guaC – GMP reductase in Streptococcus pneumoniae

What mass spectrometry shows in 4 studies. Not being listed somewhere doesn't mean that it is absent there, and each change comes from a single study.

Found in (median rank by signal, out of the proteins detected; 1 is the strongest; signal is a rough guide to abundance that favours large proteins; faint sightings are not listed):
• cultured cells | no. 430 of 1100 (4 studies, 240 to 510)

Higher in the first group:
• SPD_0839 overexpression vs empty plasmid control — Streptococcus pneumoniae serotype 2 strain D39 cells — 1.6-fold (n=3)

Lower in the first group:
• galactose vs glucose as sugar in RPMI — cultures of Streptococcus pneumoniae strain 4559 — 1.6-fold (n=6)
• galactose vs glucose as sugar in RPMI — cultures of Streptococcus pneumoniae strain 947 — 1.8-fold (n=6)